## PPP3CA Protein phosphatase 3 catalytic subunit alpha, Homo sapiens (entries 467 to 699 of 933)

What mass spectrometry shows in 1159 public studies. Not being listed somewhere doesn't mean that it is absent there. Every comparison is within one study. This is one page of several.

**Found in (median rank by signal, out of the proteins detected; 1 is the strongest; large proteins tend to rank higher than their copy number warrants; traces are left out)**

• surgical drain fluid: #1100 of 1700 (1 study)
• HMEC-1 cells: #1500 of 3300 (1 study)
• skin fibroblasts: #1600 of 4100 (7 studies, 720 to 3200)
• skeletal muscle myotubes: #1500 of 3600 (1 study)
• HSB-2 cells: #1500 of 3300 (1 study)
• CCRF-CEM cells: #1600 of 3600 (1 study)
• trophoblast stem cells: #1900 of 5200 (2 studies, 1300 to 2400)
• nasal mucosa: #1600 of 4000 (1 study)
• iPSC-derived podocytes: #1500 of 3400 (1 study)
• NB4 cells: #1800 of 4900 (2 studies, 980 to 2700)
• Capan-2 cells: #1800 of 4900 (1 study)
• H292 cells: #1100 of 1700 (1 study)
• lymphoma cell lines: #2500 of 9100 (1 study)
• cardiac organoids: #1800 of 5000 (2 studies, 1400 to 2300)
• SK-N-BE(2)-C cells: #1800 of 4700 (1 study)
• vertebra bone marrow: #1900 of 5400 (1 study)
• RPMI-8226 cells: #2100 of 6200 (2 studies, 1900 to 2200)
• MEL202 R625G-DEG cells: #2300 of 7900 (1 study)
• RCC4 cells: #2100 of 6300 (1 study)
• thymus: #1500 of 3100 (1 study)
• neural stem cells: #2400 of 8400 (2 studies, 2200 to 2600)
• Caco-2 cells: #1800 of 4900 (4 studies, 1400 to 2900)
• exocrine pancreas parenchyma: #1300 of 2500 (1 study)
• SiHa cells (Homo sapiens with Human papillomavirus type 16): #1700 of 3900 (1 study)
• T47D cells: #1900 of 5200 (6 studies, 720 to 3300)
• uterine fluid: #1300 of 2400 (1 study)
• macrophages: #1600 of 3600 (2 studies, 1000 to 2200)
• HCCLM3 cells: #2000 of 5800 (1 study)
• HMC3 cells: #2400 of 8100 (2 studies, 2300 to 2500)
• pancreatic cancer cells: #1900 of 5100 (2 studies, 1800 to 2000)
• SK-MEL-239 cells: #1800 of 4700 (1 study)
• HMy2.C1R cells: #2400 of 7700 (1 study)
• NIH:OVCAR-3 cells: #1900 of 4900 (1 study)
• GSC456 glioblastoma stem cells: #2200 of 7000 (1 study)
• HSMM-C3 cells: #1700 of 4100 (1 study)
• HEK293T cells: #2000 of 5600 (38 studies, middle half 1500 to 2300)
• iPSC-derived cardiomyocyte differentiation culture: #1800 of 4400 (1 study)
• HFFF-TERT fibroblasts (Homo sapiens with Human betaherpesvirus 5): #2200 of 7000 (2 studies, 1600 to 2900)
• HEK293 Flp-In cells: #2500 of 8400 (1 study)
• lung tumor: #1900 of 4700 (5 studies, 1000 to 2200)
• heart: #1800 of 4200 (3 studies, 1400 to 2800)
• CHP-212 cells: #1200 of 1900 (1 study)
• CD4+CCR6+ T cells: #1900 of 5000 (1 study)
• U937 cells: #2000 of 5400 (6 studies, 1500 to 3000)
• GP2d cells: #2100 of 6200 (1 study)
• THP-1 cells (Homo sapiens with Mycobacterium marinum): #1500 of 3100 (1 study)
• SK-N-SH cells (Homo sapiens with Severe acute respiratory syndrome coronavirus 2): #1900 of 4600 (1 study)
• SD-1 cells: #2100 of 5700 (1 study)
• pancreatic tumor stroma: #1200 of 1900 (1 study)
• mobilized peripheral blood CD34+ cells: #2500 of 8300 (1 study)
• semen: #1200 of 1800 (1 study)
• SW48 cells: #1600 of 3400 (1 study)
• LM2 cells: #2400 of 7400 (1 study)
• HFFF2 cells (Homo sapiens with Human betaherpesvirus 5): #2300 of 6800 (1 study)
• SGBS preadipocytes: #1400 of 2600 (1 study)
• colon mucosa: #1700 of 3700 (4 studies, 1500 to 2000)
• BT-474 cells: #2100 of 5800 (4 studies, 840 to 2400)
• tumor: #2200 of 6200 (1 study)
• SU.86.86 cells: #2500 of 7900 (1 study)
• LGG275 astrocytoma cells: #2000 of 5300 (1 study)
• A549-hACE2 cells (Homo sapiens with Severe acute respiratory syndrome coronavirus 2): #2300 of 6700 (1 study)
• DLD-1 cells: #1900 of 4600 (7 studies, 1500 to 3500)
• regulatory T cells: #1500 of 3100 (1 study)
• SK-BR-3 cells: #1900 of 4500 (2 studies, 1200 to 2500)
• urinary bladder: #1900 of 4600 (1 study)
• umbilical cord blood: #1300 of 2200 (1 study)
• A549-hACE2 cells: #2300 of 6700 (1 study)
• H226 cells: #1600 of 3100 (1 study)
• germinal vesicle oocytes: #2200 of 6000 (1 study)
• Caki-1 cells: #1300 of 2200 (1 study)
• 2102Ep cells: #1600 of 3200 (1 study)
• BE(2)-C cells: #2100 of 5400 (2 studies, 1800 to 2400)
• ALL-SIL cells: #1600 of 3300 (1 study)
• PC-3 and PC-3M cells: #1400 of 2600 (1 study)
• jejunal enterocytes: #2200 of 6200 (1 study)
• IGROV1 cells: #2000 of 5200 (1 study)
• OVCAR-3 cells: #2600 of 8700 (2 studies, 1300 to 4000)
• glioblastoma stem cells: #1700 of 3400 (1 study)
• liver spheroids: #2200 of 5900 (1 study)
• K562 cells: #2400 of 7000 (13 studies, middle half 1500 to 3100)
• fibroblasts (Homo sapiens with human cytomegalovirus): #2300 of 6600 (1 study)
• ovarian carcinoma: #1900 of 4400 (1 study)
• proximal tubular epithelial cells: #2300 of 6400 (1 study)
• circulating osteoprogenitor cells: #1500 of 2900 (1 study)
• SNU-423 cells: #2400 of 6600 (1 study)
• femoral artery: #1800 of 3600 (1 study)
• HepG2 cells: #2400 of 6700 (17 studies, middle half 2000 to 2800)
• conventional CD4+ T cells: #1600 of 3000 (1 study)
• RPTEC/TERT1 cells: #1500 of 2700 (1 study)
• intermediate monocytes: #1900 of 4100 (1 study)
• WM239A cells: #2500 of 7200 (1 study)
• fibroblasts (Homo sapiens with Murine respirovirus): #2500 of 7300 (1 study)
• ascending colon: #1400 of 2300 (1 study)
• urothelial tumoroids: #1800 of 3800 (1 study)
• CaOV3 cells: #2100 of 5000 (1 study)
• Huh7 cells: #2500 of 7400 (9 studies, middle half 1600 to 2700)
• colorectal tumor: #1900 of 4000 (5 studies, 1200 to 2300)
• NLF cells: #1800 of 3600 (1 study)
• valve interstitial cells: #2600 of 7600 (1 study)
• Jurkat cells: #2400 of 6700 (10 studies, middle half 1900 to 3500)
• tumor interstitial fluid: #1400 of 2200 (1 study)
• A549 cells (Homo sapiens with Severe acute respiratory syndrome coronavirus 2): #2300 of 6000 (2 studies, 1700 to 2900)
• infrarenal aorta: #1400 of 2300 (1 study)
• pancreatic islets: #2000 of 4700 (3 studies, 1100 to 2100)
• lung microvascular endothelial cells: #2000 of 4600 (1 study)
• myocardium: #1600 of 2800 (1 study)
• HEK293T cells (Homo sapiens with Severe acute respiratory syndrome coronavirus 2): #2200 of 5200 (1 study)
• exocrine pancreas: #2300 of 5800 (2 studies, 1300 to 3300)
• A549-ACE2 cells (Homo sapiens with Severe acute respiratory syndrome-related coronavirus): #2300 of 5700 (1 study)
• RC-K8 cells: #2700 of 7800 (1 study)
• iPSC-derived neuronal cells: #2700 of 7600 (1 study)
• RD cells (Homo sapiens with Enterovirus A71): #1600 of 2600 (1 study)
• acute myeloid leukemia cells: #2000 of 4300 (1 study)
• mature monocyte-derived dendritic cells (Homo sapiens with human herpesvirus 2): #1900 of 3800 (1 study)
• H9 embryonic stem cells: #2100 of 4600 (1 study)
• naive T cells: #2300 of 5400 (1 study)
• HCT-15 cells: #2400 of 5900 (2 studies, 2200 to 2500)
• iPS cells: #1900 of 3800 (4 studies, 1600 to 2300)
• WPMY-1 cells: #1700 of 3100 (1 study)
• olfactory mucosa: #1800 of 3300 (1 study)
• stratum corneum: #1800 of 3500 (1 study)
• RKO cells: #2500 of 6500 (6 studies, 1800 to 3400)
• HGEK-16 gingival keratinocytes (Homo sapiens with Aggregatibacter actinomycetemcomitans): #1800 of 3300 (1 study)
• iPSC-derived midbrain progenitor cells: #2500 of 6700 (1 study)
• SK-HEP-1 cells: #1900 of 3600 (1 study)
• TEX cells: #2600 of 6800 (1 study)
• MOLT-16 cells: #1800 of 3400 (1 study)
• memory T cells: #2300 of 5500 (1 study)
• mature monocyte-derived dendritic cells (Homo sapiens with human herpesvirus 1): #1900 of 3800 (1 study)
• neuroepithelial stem cells: #1800 of 3200 (1 study)
• PEER cells: #1800 of 3400 (1 study)
• PANC-1 and stellate cell co-culture: #1500 of 2200 (1 study)
• ileum: #1900 of 3500 (1 study)
• colorectal cancer organoids: #2500 of 6200 (3 studies, 2000 to 3800)
• subcutaneous adipose tissue: #2200 of 4800 (2 studies, 1300 to 3100)
• BJ fibroblasts: #1600 of 2500 (1 study)
• embryoid bodies: #2700 of 7200 (1 study)
• Panc-1 cells: #2500 of 6200 (6 studies, 1300 to 3600)
• neural progenitor cells: #2700 of 7300 (3 studies, 2300 to 3900)
• HPAF-II cells: #2300 of 4900 (1 study)
• endometrium: #2000 of 4000 (1 study)
• HGEK-16 gingival keratinocytes (Homo sapiens with Aggregatibacter aphrophilus): #1900 of 3300 (1 study)
• bile duct: #2200 of 4600 (1 study)
• UMRC-2 cells: #1600 of 2400 (1 study)
• JHOC-5 cells: #2700 of 6900 (2 studies, 2300 to 3100)
• C1R cells: #1500 of 2200 (1 study)
• A1847 cells: #2200 of 4400 (1 study)
• kidney cortex: #2600 of 6200 (1 study)
• jejunal mucosa: #2600 of 6400 (1 study)
• pluripotent stem cells: #2500 of 5600 (1 study)
• diffuse intrinsic pontine glioma cells: #1700 of 2600 (1 study)
• SNU-C5 cells: #2900 of 8000 (1 study)
• AC16 cells (Homo sapiens with Severe acute respiratory syndrome coronavirus 2): #2200 of 4400 (1 study)
• SNU-C5 cells (Homo sapiens with Escherichia coli): #3200 of 9100 (1 study)
• monocyte-derived mature dendritic cells (Homo sapiens with Human alphaherpesvirus 2): #2100 of 3900 (1 study)
• liver: #2300 of 4900 (12 studies, middle half 2100 to 2600)
• P12-ICHIKAWA cells: #1900 of 3300 (1 study)
• THP-1 macrophages (Homo sapiens with Vaccinia virus): #2800 of 7200 (1 study)
• Hep3B2.1-7 cells: #2700 of 6600 (1 study)
• LS1034 cells: #2900 of 7900 (1 study)
• kidney tubules: #2300 of 5000 (1 study)
• heart left ventricle: #2700 of 6800 (2 studies, 2300 to 3200)
• CHME3 cells: #2000 of 3800 (1 study)
• HUVEC-CS cells: #2600 of 5900 (1 study)
• QBI-293 cells: #2800 of 7000 (1 study)
• hepatocyte-like cells: #1900 of 3300 (1 study)
• soleus muscle: #2300 of 4700 (2 studies, 1000 to 3600)
• HD-MB03 cells: #2200 of 4300 (2 studies, 1900 to 2600)
• HGEK-16 gingival keratinocytes (Homo sapiens with Aggregatibacter aphrophilus with Aggregatibacter actinomycetemcomitans): #1900 of 3300 (1 study)
• A549 cells (Homo sapiens with Simian adenovirus Y25 with Severe acute respiratory syndrome coronavirus 2): #2700 of 6400 (1 study)
• MIA PaCa-2 cells: #2800 of 6900 (4 studies, 2500 to 4200)
• neural stem cell spheroids: #1700 of 2600 (1 study)
• H4 neuroglioma cells: #2000 of 3500 (1 study)
• Huh7 cells (Homo sapiens with MERS coronavirus): #2800 of 6900 (1 study)
• NCI-H2030 cells: #2600 of 5600 (2 studies, 2400 to 2700)
• astrocytes (Homo sapiens with Severe acute respiratory syndrome coronavirus 2): #2600 of 5600 (1 study)
• Caco-2 cells (Homo sapiens with Severe acute respiratory syndrome coronavirus 2): #2400 of 5100 (4 studies, 1600 to 3000)
• craniopharyngioma: #2100 of 3600 (1 study)
• ventricular zone: #1800 of 2600 (1 study)
• retinal pigment epithelium: #2900 of 7100 (1 study)
• interventricular septum: #2600 of 5400 (1 study)
• SCaBER cells: #2500 of 5400 (1 study)
• MDA-MB-415 cells: #2200 of 4000 (1 study)
• fibroblasts: #2900 of 6800 (5 studies, 1500 to 3400)
• kidney organoids: #2300 of 4200 (1 study)
• H1792 cells: #1900 of 2900 (1 study)
• LN-229 cells: #1900 of 2900 (1 study)
• iPSC-derived neural cells: #3200 of 8300 (1 study)
• HFFF-TERT fibroblasts (Homo sapiens with human cytomegalovirus): #2700 of 5800 (1 study)
• spleen: #2000 of 3200 (1 study)
• HGEK-16 gingival keratinocytes: #2000 of 3100 (1 study)
• OV81.2 cells: #3000 of 7200 (1 study)
• hippocampal graft (Homo sapiens with Mus musculus): #3100 of 7600 (1 study)
• Huh7 xenograft tumor (Homo sapiens with Mus musculus): #2400 of 4400 (1 study)
• metastatic pancreatic ductal adenocarcinoma tumor: #3000 of 7000 (1 study)
• bronchoalveolar lavage fluid: #2000 of 3200 (2 studies, 860 to 3200)
• astrocytes (Homo sapiens with Human immunodeficiency virus 1 with Severe acute respiratory syndrome coronavirus 2): #2700 of 5600 (1 study)
• RH36 cells: #2300 of 4300 (1 study)
• olfactory neuroepithelial cells: #2000 of 2900 (1 study)
• 293T cells: #3100 of 7600 (1 study)
• BeWo b30 cells: #2300 of 4000 (1 study)
• 293T cells (Homo sapiens with Severe acute respiratory syndrome coronavirus 2): #3200 of 7600 (1 study)
• Ramos cells: #3000 of 6800 (1 study)
• HPB-ALL cells: #2100 of 3200 (1 study)
• HSC-6 cells: #2100 of 3200 (1 study)
• Huh7 cells (Homo sapiens with SARS coronavirus): #3000 of 6500 (1 study)
• 3D bone model: #2200 of 3300 (1 study)
• hepatic progenitor cells: #2200 of 3400 (1 study)
• RERF-LC-KJ cells: #2200 of 3300 (1 study)
• MelJuSo cells: #2700 of 5000 (2 studies, 1100 to 4300)
• right atrium: #2800 of 5200 (2 studies, 2300 to 3400)
• CuFi-5 cells: #2400 of 3700 (1 study)
• hepatocyte spheroids: #2400 of 3700 (1 study)
• NBL-S cells: #2400 of 3900 (1 study)
• Panc 10.05 cells: #2900 of 5500 (1 study)
• Expi293F cells: #2300 of 3400 (1 study)
• renal proximal tubular epithelial cells: #3400 of 7500 (1 study)
• kidney tubulointerstitium: #3300 of 6800 (1 study)
• renal proximal tubular epithelial cells (Homo sapiens with BK polyomavirus): #3500 of 7500 (1 study)
• cardiac microtissue: #2300 of 3300 (1 study)
• MDA-MB-231-LM2 cells: #3000 of 5600 (1 study)
• 1BR3-hTERT cells: #3500 of 7400 (1 study)
• bladder cancer cell lines: #2900 of 4900 (1 study)
• monocyte-derived mature dendritic cells (Homo sapiens with Human alphaherpesvirus 1): #2600 of 3900 (1 study)
• monocyte-derived mature dendritic cells: #2600 of 3900 (1 study)
• PEO1 cells: #3300 of 6300 (1 study)
• left ventricle: #3300 of 6200 (3 studies, 3000 to 3700)
• Huh7 cells (Homo sapiens with Severe acute respiratory syndrome coronavirus 2): #3600 of 7600 (1 study)
• induced hepatocytes: #3300 of 5900 (1 study)
• iPSC-derived cortical neurons: #3200 of 5500 (2 studies, 2400 to 3900)
• KBM-7 cells: #3800 of 7500 (1 study)
• hepatocytes: #2800 of 4300 (2 studies, 2700 to 3000)
• CD34+ bone marrow cells: #2800 of 4100 (1 study)